# Isoform of A0A9L0TG26, Acyl-CoA dehydrogenase short/branched chain (ACADSB), Equus caballus

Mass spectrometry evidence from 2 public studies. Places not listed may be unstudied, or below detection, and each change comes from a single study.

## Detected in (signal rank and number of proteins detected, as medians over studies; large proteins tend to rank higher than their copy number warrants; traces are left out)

• left ventricle [no. 550 of 2700 (1 study)]
• right atrium [no. 620 of 3000 (1 study)]
• left atrium [no. 980 of 2800 (2 studies, 680 to 1300)]